# TFB5 (General transcription and DNA repair factor IIH subunit TFB5) in Saccharomyces cerevisiae [Q3E7C1]

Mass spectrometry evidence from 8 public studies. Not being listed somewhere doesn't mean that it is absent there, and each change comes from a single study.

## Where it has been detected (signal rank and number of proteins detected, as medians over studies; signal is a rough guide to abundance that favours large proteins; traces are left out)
* cultured cells; no. 2100 of 4100 (8 studies, middle half 1600 to 2500)

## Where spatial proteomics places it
* nucleus; yeast cells

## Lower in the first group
* Zeocin vs untreated, in wild-type cells — chromatin fraction of alpha-factor G1-arrested Saccharomyces cerevisiae cells — 2.3x (n=3)